## Zymomonas mobilis Serine transporter (ZMO1465)

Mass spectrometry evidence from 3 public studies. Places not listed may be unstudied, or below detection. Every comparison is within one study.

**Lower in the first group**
- cell pellets of Zymomonas mobilis ZM4 expressing Caulobacter crescentus glycosyl hydrolase GH3; cellobiose-adapted growth vs glucose growth: 1.5x (n=3)
- anaerobic minimal-medium cultures of Zymomonas mobilis ZM4 grown on glucose; 6 h vs first sample during ammonium-limited shift to N2 fixation: 2.1x (n=3)
- Zymomonas mobilis ZM4 cultures grown anaerobically; 25% hydrolysate vs minimal medium: 1.6x (n=3)
- Zymomonas mobilis ZM4 cultures grown anaerobically; 100% hydrolysate vs minimal medium: 1.7x (n=3)